PA0877, Probable transcriptional regulator in Pseudomonas aeruginosa

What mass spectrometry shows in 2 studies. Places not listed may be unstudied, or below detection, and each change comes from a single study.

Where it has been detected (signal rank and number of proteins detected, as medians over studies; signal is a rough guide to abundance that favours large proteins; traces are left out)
- cultured cells (Pseudomonas aeruginosa with Pseudomonas phage phiKZ)	no. 2300 of 3300 (1 study)
- cultured cells	no. 2300 of 3300 (1 study)

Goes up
- 10 µM D3 vs DMSO [Pseudomonas aeruginosa PAO1 cells]: 2.5x (n=4)